Title: Small molecules identified in green tea (Camellia sinensis) by LC-MS/MS

Green tea is made from Camellia sinensis leaves that are heated soon after picking to stop oxidation, so the leaf's catechins are largely kept. Ethanol extracts of the tea were analysed by reversed-phase liquid chromatography with positive-mode tandem mass spectrometry, and compounds were named by spectral library matching.

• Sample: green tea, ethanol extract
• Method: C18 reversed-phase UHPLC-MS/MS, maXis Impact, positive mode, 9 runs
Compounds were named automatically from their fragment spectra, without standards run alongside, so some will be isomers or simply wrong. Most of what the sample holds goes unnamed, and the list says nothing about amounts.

• Tryptophan — seen in 8 of 9 runs
• Afzelechin — seen in 5 of 9 runs
• Theobromine — seen in 5 of 9 runs
• 5'-Deoxy-5'-(methylsulfinyl)adenosine — seen in 4 of 9 runs
• Epigallocatechin — seen in 2 of 9 runs
• Phenylalanine — seen in 2 of 9 runs
• Tyrosine — seen in 2 of 9 runs

Two flavan-3-ols, afzelechin and epigallocatechin, appear here alongside theobromine and the aromatic amino acids. Library matching does not tell stereoisomers apart, so afzelechin may stand for its epimer epiafzelechin.